rpl6 (Large ribosomal subunit protein eL6), Oreochromis niloticus

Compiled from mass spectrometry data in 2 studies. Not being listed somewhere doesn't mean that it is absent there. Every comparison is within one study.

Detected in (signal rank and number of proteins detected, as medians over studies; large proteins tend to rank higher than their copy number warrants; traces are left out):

- kidney; no. 390 of 1100 (1 study)
- sperm; no. 740 of 2700 (1 study)

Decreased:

- 32 °C vs 28 °C for 120 days [sperm of adult male Nile tilapia]: 2.6x (n=6)